I1JYG6 – NAC-A/B domain-containing protein in Glycine max

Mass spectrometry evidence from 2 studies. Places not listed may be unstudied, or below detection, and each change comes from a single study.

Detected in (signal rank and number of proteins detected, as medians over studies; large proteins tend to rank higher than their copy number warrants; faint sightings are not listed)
seed — rank 740 of 3500 (1 study)
leaf — rank 680 of 1800 (1 study)

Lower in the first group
first trifoliate leaves of soybean (Williams 82) seedlings grown hydroponically; low phosphate vs high phosphate: 1.5× (n=3)